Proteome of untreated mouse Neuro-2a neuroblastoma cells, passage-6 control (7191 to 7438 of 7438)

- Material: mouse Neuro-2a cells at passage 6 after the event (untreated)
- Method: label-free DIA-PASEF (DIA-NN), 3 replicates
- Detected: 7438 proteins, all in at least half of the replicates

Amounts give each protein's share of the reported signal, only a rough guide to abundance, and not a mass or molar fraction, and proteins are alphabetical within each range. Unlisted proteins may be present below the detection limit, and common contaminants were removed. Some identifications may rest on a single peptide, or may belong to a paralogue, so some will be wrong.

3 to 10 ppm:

| gene name | accession | protein |
| --- | --- | --- |
| Aatk | Q80YE4 | Serine/threonine-protein kinase LMTK1 |
| Adat1 | Q9JHI2 | tRNA-specific adenosine deaminase 1 |
| Adipor1 | Q91VH1 | Adiponectin receptor protein 1 |
| Aif1l | Q9EQX4 | Allograft inflammatory factor 1-like |
| Ankrd39 | Q9D2X0 | Ankyrin repeat domain-containing protein 39 |
| Apex2 | Q68G58 | DNA-(apurinic or apyrimidinic site) endonuclease 2 |
| Arhgef10 | Q8C033 | Rho guanine nucleotide exchange factor 10 |
| Arnt | P53762 | Aryl hydrocarbon receptor nuclear translocator |
| Atp1b2 | P14231 | Sodium/potassium-transporting ATPase subunit beta-2 |
| Begain | Q68EF6 | Brain-enriched guanylate kinase-associated protein |
| Bicdl1 | A0JNT9 | BICD family-like cargo adapter 1 |
| Cacnb3 | P54285 | Voltage-dependent L-type calcium channel subunit beta-3 |
| Casp2 | P29594 | Caspase-2 |
| Cblb | Q3TTA7 | E3 ubiquitin-protein ligase CBL-B |
| Cd226 | Q8K4F0 | CD226 antigen |
| Cdan1 | Q8CC12 | Codanin-1 |
| Cdc20 | Q9JJ66 | Cell division cycle protein 20 homolog |
| Cdc6 | O89033 | Cell division control protein 6 homolog |
| Cdk10 | Q3UMM4 | Cyclin-dependent kinase 10 |
| Cela1 | Q91X79 | Chymotrypsin-like elastase family member 1 |
| Cenpn | Q9CZW2 | Centromere protein N |
| Cep295 | Q8BQ48 | Centrosomal protein of 295 kDa |
| Cep72 | Q9D3R3 | Centrosomal protein of 72 kDa |
| Cep95 | Q8BVV7 | Centrosomal protein of 95 kDa |
| Chst12 | Q99LL3 | Carbohydrate sulfotransferase 12 |
| Clec16a | Q80U30 | Protein CLEC16A |
| Clk2 | O35491 | Dual specificity protein kinase CLK2 |
| Col6a1 | Q04857 | Collagen alpha-1(VI) chain |
| Copz2 | Q9JHH9 | Coatomer subunit zeta-2 |
| Cox8a | Q64445 | Cytochrome c oxidase subunit 8A, mitochondrial |
| Crybg3 | A0A338P6N4 | Beta/gamma crystallin domain-containing protein 3 |
| Dhx32 | Q8BZS9 | Putative pre-mRNA-splicing factor ATP-dependent RNA helicase DHX32 |
| Dipk1b | Q99ML4 | Divergent protein kinase domain 1B |
| Dnajc28 | Q8VCE1 | DnaJ homolog subfamily C member 28 |
| Dscaml1 | Q4VA61 | Cell adhesion molecule DSCAML1 |
| Dsp | E9Q557 | Desmoplakin |
| Dync2li1 | Q8K0T2 | Cytoplasmic dynein 2 light intermediate chain 1 |
| E4f1 | Q8CCE9 | Transcription factor E4F1 |
| Efemp2 | Q9WVJ9 | EGF-containing fibulin-like extracellular matrix protein 2 |
| Eno4 | Q8C042 | Enolase 4 |
| Espn | Q9ET47 | Espin |
| Fam83d | Q9D7I8 | Protein FAM83D |
| Fbxo4 | Q8CHQ0 | F-box only protein 4 |
| Fhit | O89106 | Bis(5'-adenosyl)-triphosphatase |
| Gas2l3 | Q3UWW6 | GAS2-like protein 3 |
| Gba2 | Q69ZF3 | Non-lysosomal glucosylceramidase |
| Gm6871 | L7N248 | Predicted gene 6871 |
| Gpn3 | Q9D3W4 | GPN-loop GTPase 3 |
| Gpr89 | Q8BS95 | Golgi pH regulator |
| Grap2 | O89100 | GRB2-related adaptor protein 2 |
| Gtf3c6 | Q9D8P7 | General transcription factor 3C polypeptide 6 |
| Hacl1 | Q9QXE0 | 2-hydroxyacyl-CoA lyase 1 |
| Higd1a | Q9JLR9 | HIG1 domain family member 1A, mitochondrial |
| Icoslg | Q9JHJ8 | ICOS ligand |
| Il11ra2/Il11ra1 | P70225 | Interleukin-11 receptor subunit alpha-2 |
| Ints7 | A0A0R4J0E4 | Integrator complex subunit 7 |
| Itga8 | A2ARA8 | Integrin alpha-8 |
| Itprip | Q3TNL8 | Inositol 1,4,5-trisphosphate receptor-interacting protein |
| Jtb | O88824 | Protein JTB |
| Kcnab2 | P62482 | Voltage-gated potassium channel subunit beta-2 |
| Kiaa0513 | Q8R0A7 | Uncharacterized protein KIAA0513 |
| Klf10 | O89091 | Krueppel-like factor 10 |
| Klhl20 | Q8VCK5 | Kelch-like protein 20 |
| Klrg2 | Q3UM83 | Killer cell lectin-like receptor subfamily G member 2 |
| Large1 | Q9Z1M7 | Xylosyl- and glucuronyltransferase LARGE1 |
| Larp4 | A0A2R8W6Y5 | La-related protein 4 |
| Lrba | Q9ESE1 | Lipopolysaccharide-responsive and beige-like anchor protein |
| Lztr1 | Q9CQ33 | Leucine-zipper-like transcriptional regulator 1 |
| Map3k11 | Q80XI6 | Mitogen-activated protein kinase kinase kinase 11 |
| Mapkap1 | Q8BKH7 | Target of rapamycin complex 2 subunit MAPKAP1 |
| Mb21d2 | D3Z742 | Protein MB21D2 |
| Mbtd1 | Q6P5G3 | MBT domain-containing protein 1 |
| Mlx | O08609 | Max-like protein X |
| Mogat1 | Q91ZV4 | 2-acylglycerol O-acyltransferase 1 |
| Mogat2 | Q80W94 | 2-acylglycerol O-acyltransferase 2 |
| Mpp3 | Q6XE40 | MAGUK p55 subfamily member 3 |
| Msl2 | Q69ZF8 | E3 ubiquitin-protein ligase MSL2 |
| Mterf1a/Mterf1b | Q8CHZ9 | Transcription termination factor 1a, mitochondrial |
| Mtmr14 | Q8VEL2 | Phosphatidylinositol-3,5-bisphosphate 3-phosphatase MTMR14 |
| Mtmr3 | B1ATD5 | Phosphatidylinositol-3-phosphate phosphatase |
| Mtss1 | Q8R1S4 | Protein MTSS 1 |
| Mvk | Q9R008 | Mevalonate kinase |
| Ncoa1 | P70365 | Nuclear receptor coactivator 1 |
| Nfatc3 | P97305 | Nuclear factor of activated T-cells, cytoplasmic 3 |
| Nhsl1 | Q8CAF4 | NHS-like protein 1 |
| Nme3 | Q9WV85 | Nucleoside diphosphate kinase 3 |
| Nphp4 | P59240 | Nephrocystin-4 |
| Nrxn1/Nrxn2 | Q9CS84 | Neurexin-1 |
| Ntng2 | Q8R4F1 | Netrin-G2 |
| Odf2l | Q9D478 | Protein BCAP |
| Olfr519 | Q7TRU4 | Olfactory receptor |
| Palb2 | Q3U0P1 | Partner and localizer of BRCA2 |
| Parp9 | Q8CAS9 | Protein mono-ADP-ribosyltransferase PARP9 |
| Phtf2 | Q8CB19 | Protein PHTF2 |
| Pik3cb | Q8BTI9 | Phosphatidylinositol 4,5-bisphosphate 3-kinase catalytic subunit beta isoform |
| Polh | Q9JJN0 | DNA polymerase eta |
| Ppp2r2b | Q6ZWR4 | Serine/threonine-protein phosphatase 2A 55 kDa regulatory subunit B beta isoform |
| Ppp2r5b | Q6PD28 | Serine/threonine-protein phosphatase 2A 56 kDa regulatory subunit beta isoform |
| Prdm15 | E9Q8T2 | PR domain zinc finger protein 15 |
| Prkd2 | Q8BZ03 | Serine/threonine-protein kinase D2 |
| Prr3 | Q811B5 | Proline-rich protein 3 |
| Psmb9 | P28076 | Proteasome subunit beta type-9 |
| Pwwp2a | Q69Z61 | PWWP domain-containing protein 2A |
| Rab11fip5 | A0A0N4SW73 | Rab11 family-interacting protein 5 |
| Rab28 | Q99KL7 | Ras-related protein Rab-28 |
| Radil | Q69Z89 | Ras-associating and dilute domain-containing protein |
| Rapgef1 | Q3UHC1 | Rap guanine nucleotide exchange factor (GEF) 1 |
| Rapgef6 | B2RUJ6 | Rap guanine nucleotide exchange factor (GEF) 6 |
| Rbl1 | Q64701 | Retinoblastoma-like protein 1 |
| Rev1 | Q920Q2 | DNA repair protein REV1 |
| Rnaseh2a | Q9CWY8 | Ribonuclease H2 subunit A |
| Rngtt | O55236 | mRNA-capping enzyme |
| Rrad | O88667 | GTP-binding protein RAD |
| Rsph1 | Q8VIG3 | Radial spoke head 1 homolog |
| Samd5 | Q3V1H9 | Sterile alpha motif domain-containing protein 5 |
| Secisbp2 | Q3U1C4 | Selenocysteine insertion sequence-binding protein 2 |
| Sh2b3 | O09039 | SH2B adapter protein 3 |
| Sh3bgr | Q9WUZ7 | SH3 domain-binding glutamic acid-rich protein |
| Sharpin | Q91WA6 | Sharpin |
| Shf | F7AIV2 | SH2 domain-containing adapter protein F |
| Siah1b | Q06985 | E3 ubiquitin-protein ligase SIAH1B |
| Slc67a1 | Q78KK3 | Solute carrier family 22 member 18 |
| Snx13 | Q6PHS6 | Sorting nexin-13 |
| Sowahc | Q8C0J6 | Ankyrin repeat domain-containing protein SOWAHC |
| Stk11 | Q9WTK7 | Serine/threonine-protein kinase STK11 |
| Stk17b | Q8BG48 | Serine/threonine-protein kinase 17B |
| Tank | P70347 | TRAF family member-associated NF-kappa-B activator |
| Tbc1d25 | A1A5B6 | TBC1 domain family member 25 |
| Tbc1d31 | F6T4B0 | TBC1 domain family member 31 |
| Tmco6 | Q8BQX5 | Transmembrane and coiled-coil domain-containing protein 6 |
| Tmem248 | Q3TBN1 | Transmembrane protein 248 |
| Tmem87b | Q8BKU8 | Transmembrane protein 87B |
| Tnfsf13b | Q9WU72 | Tumor necrosis factor ligand superfamily member 13B |
| Togaram1 | Q6A070 | TOG array regulator of axonemal microtubules protein 1 |
| Trim36 | Q80WG7 | E3 ubiquitin-protein ligase Trim36 |
| Trim44 | Q9QXA7 | Tripartite motif-containing protein 44 |
| Trim66 | Q924W6 | Tripartite motif-containing protein 66 |
| Tsen15 | Q8R3W5 | tRNA-splicing endonuclease subunit Sen15 |
| Tspyl4 | Q8VD63 | Testis-specific Y-encoded-like protein 4 |
| Tti1 | Q91V83 | TELO2-interacting protein 1 homolog |
| Txnip | Q8BG60 | Thioredoxin-interacting protein |
| Ubr1 | O70481 | E3 ubiquitin-protein ligase UBR1 |
| Usp1 | Q8BJQ2 | Ubiquitin carboxyl-terminal hydrolase 1 |
| Usp37 | Q8C0R0 | Ubiquitin carboxyl-terminal hydrolase 37 |
| Uvssa | Q9D479 | UV-stimulated scaffold protein A |
| Uxt | Q9WTZ0 | Protein UXT |
| Vav2 | Q60992 | Guanine nucleotide exchange factor VAV2 |
| Vwa5a | Q99KC8 | von Willebrand factor A domain-containing protein 5A |
| Xlr3b/Xlr3a/Xlr3c | Q6P205 | X-linked lymphocyte-regulated protein 3B |
| Zbed4 | Q80WQ9 | Zinc finger BED domain-containing protein 4 |
| Zbtb44 | Q8R0A2 | Zinc finger and BTB domain-containing protein 44 |
| Zbtb48 | Q1H9T6 | Zinc finger and BTB domain-containing protein 48 |
| Zc3h14 | Q8BJ05 | Zinc finger CCCH domain-containing protein 14 |
| Zc3hav1l | Q8BFR1 | Zinc finger CCCH-type antiviral protein 1-like |
| Zdhhc3 | Q8R173 | Palmitoyltransferase ZDHHC3 |
| Zfp236 | B2RR24 | Zinc finger protein 236 |
| Zfp407 | G3UVV3 | Zinc finger protein 407 |
| Zfyve26 | Q5DU37 | Zinc finger FYVE domain-containing protein 26 |
| Zkscan8 | Q8BSL0 | Zinc finger with KRAB and SCAN domains 8 |
| Znf263 | Q8CF60 | Zinc finger protein 263 |
| Znf354c | Q571J5 | Zinc finger protein 354C |
| Znf574 | Q8BY46 | Zinc finger protein 574 |
| Zswim1 | Q9CWV7 | Zinc finger SWIM domain-containing protein 1 |
| Zyg11b | Q3UFS0 | Protein zyg-11 homolog B |

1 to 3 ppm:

| gene | protein id | protein name |
| --- | --- | --- |
| Abhd1 | Q9QZC8 | Protein ABHD1 |
| Abl1 | P00520 | Tyrosine-protein kinase ABL1 |
| Adgrg1 | Q8K209 | Adhesion G-protein coupled receptor G1 |
| Alkbh8 | Q80Y20 | tRNA (carboxymethyluridine(34)-5-O)-methyltransferase ALKBH8 |
| Ap5m1 | Q8BJ63 | AP-5 complex subunit mu-1 |
| Appl2 | Q8K3G9 | DCC-interacting protein 13-beta |
| Aspm | Q8CJ27 | Abnormal spindle-like microcephaly-associated protein homolog |
| Bhlhe40 | O35185 | Class E basic helix-loop-helix protein 40 |
| Bltp3b | A2RSJ4 | Bridge-like lipid transfer protein family member 3B |
| Card6 | E9PWH2 | Caspase recruitment domain family, member 6 |
| Cdk19 | Q8BWD8 | Cyclin-dependent kinase 19 |
| Cep15 | Q8BGD0 | Centrosomal protein 15 |
| Cgn | P59242 | Cingulin |
| Chd5 | A2A8L1 | Chromodomain-helicase-DNA-binding protein 5 |
| Chn1 | Q91V57 | N-chimaerin |
| Cir1 | Q9DA19 | Corepressor interacting with RBPJ 1 |
| Depdc7 | Q91WS7 | DEP domain-containing protein 7 |
| Dgkh | D3YXJ0 | Diacylglycerol kinase eta |
| E2f6 | O54917 | Transcription factor E2F6 |
| F2r | P30558 | Proteinase-activated receptor 1 |
| Fam13b | Q8K2H3 | Protein FAM13B |
| Fancm | Q8BGE5 | Fanconi anemia group M protein homolog |
| Fuom | Q8R2K1 | Fucose mutarotase |
| Gfod2 | Q9CYH5 | Glucose-fructose oxidoreductase domain-containing protein 2 |
| Glyr1 | D3YYT1 | Glyoxylate reductase 1 homolog |
| Gnpnat1 | Q9JK38 | Glucosamine 6-phosphate N-acetyltransferase |
| Gspt2 | Q149F3 | Eukaryotic peptide chain release factor GTP-binding subunit ERF3B |
| Hps5 | P59438 | BLOC-2 complex member HPS5 |
| Iqsec2 | Q5DU25 | IQ motif and SEC7 domain-containing protein 2 |
| Kif21b | Q9QXL1 | Kinesin-like protein KIF21B |
| Kif7 | B7ZNG0 | Kinesin-like protein KIF7 |
| Krit1 | Q6S5J6 | Krev interaction trapped protein 1 |
| Kyat1 | Q8BTY1 | Kynurenine--oxoglutarate transaminase 1 |
| Laptm4a | E9QLR3 | Lysosomal-associated transmembrane protein 4A |
| Lsm14a | A2BH69 | Protein LSM14 homolog A |
| Magea5 | O89012 | MAGE family member A5 |
| Map3k10/Map3k9 | Q66L42 | Mitogen-activated protein kinase kinase kinase 10 |
| Map3k15/Map3k5 | A2AQW0 | Mitogen-activated protein kinase kinase kinase 15 |
| Mfhas1 | Q3V1N1 | Malignant fibrous histiocytoma-amplified sequence 1 homolog |
| Mid1 | O70583 | E3 ubiquitin-protein ligase Midline-1 |
| Mid2 | Q9QUS6 | Probable E3 ubiquitin-protein ligase MID2 |
| Mif4gd | Q3UBZ5 | MIF4G domain-containing protein |
| Mpp1 | P70290 | 55 kDa erythrocyte membrane protein |
| Mta1 | F8WHY8 | Metastasis-associated protein MTA1 |
| Mvp | D3Z2N7 | Major vault protein |
| Nat14 | Q8BVG8 | Probable N-acetyltransferase 14 |
| Nhej1 | Q3KNJ2 | Non-homologous end-joining factor 1 |
| Nprl3 | Q8VIJ8 | GATOR1 complex protein NPRL3 |
| Ntpcr | Q9CQA9 | Cancer-related nucleoside-triphosphatase homolog |
| Ostm1 | Q8BGT0 | Osteopetrosis-associated transmembrane protein 1 |
| Pcdhb6/Pcdhb8/Pcdhb18 | Q91XZ4 | Protocadherin beta-6 |
| Pdgfra | P26618 | Platelet-derived growth factor receptor alpha |
| Pdk1 | Q8BFP9 | [Pyruvate dehydrogenase (acetyl-transferring)] kinase isozyme 1, mitochondrial |
| Pik3r2 | O08908 | Phosphatidylinositol 3-kinase regulatory subunit beta |
| Pkia | P63248 | cAMP-dependent protein kinase inhibitor alpha |
| Ppm1e | Q80TL0 | Protein phosphatase 1E |
| Ptprn2 | P80560 | Receptor-type tyrosine-protein phosphatase N2 |
| Pxn | Q8VI36 | Paxillin |
| Rbm26 | E9PYZ7 | RNA-binding protein 26 |
| Rfx7 | F8VPJ6 | DNA-binding protein RFX7 |
| Rnaseh2b | Q80ZV0 | Ribonuclease H2 subunit B |
| Sbf2 | E9PXF8 | Myotubularin-related protein 13 |
| Sgsm1 | Q8BPQ7 | Small G protein signaling modulator 1 |
| Sirt7 | Q8BKJ9 | NAD-dependent protein deacetylase sirtuin-7 |
| Slco2b1 | Q8BXB6 | Solute carrier organic anion transporter family member 2B1 |
| Slx4 | Q6P1D7 | Structure-specific endonuclease subunit SLX4 |
| Snapc1 | Q8K0S9 | snRNA-activating protein complex subunit 1 |
| Speg | Q62407 | Striated muscle-specific serine/threonine-protein kinase |
| Spire1 | Q52KF3 | Protein spire homolog 1 |
| Syt7 | Q9R0N7 | Synaptotagmin-7 |
| Tent5a | D3Z5S8 | Terminal nucleotidyltransferase 5A |
| Tmem132a | Q922P8 | Transmembrane protein 132A |
| Tmem268 | Q8R239 | Transmembrane protein 268 |
| Tnfaip2 | Q61333 | Tumor necrosis factor alpha-induced protein 2 |
| Trim39 | Q9ESN2 | E3 ubiquitin-protein ligase TRIM39 |
| Trim46 | Q7TNM2 | Tripartite motif-containing protein 46 |
| Trim9 | Q8C7M3 | E3 ubiquitin-protein ligase TRIM9 |
| Zbtb43 | Q9DAI4 | Zinc finger and BTB domain-containing protein 43 |
| Zc3h6 | Q8BYK8 | Zinc finger CCCH domain-containing protein 6 |
| Zfp788 | Q8BUQ3 | Zinc finger protein 788 |
| Zfp81 | B8JJZ7 | Zinc finger protein 81 |
| Zfp871 | Q80XN4 | Zinc finger protein 871 |
| Znf18 | Q810A1 | Zinc finger protein 18 |

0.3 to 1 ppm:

| gene name | protein id | description |
| --- | --- | --- |
| Ski | Q60698 | Ski oncogene |